Actr8 (Actin related protein 8), Rattus norvegicus

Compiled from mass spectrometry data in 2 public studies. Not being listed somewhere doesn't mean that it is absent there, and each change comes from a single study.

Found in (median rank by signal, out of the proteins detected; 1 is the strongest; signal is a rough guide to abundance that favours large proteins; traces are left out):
• heart primordium [no. 4100 of 7200 (1 study)]
• primitive heart tube [no. 4400 of 7100 (1 study)]
• INS-1E cells [no. 5900 of 10000 (1 study)]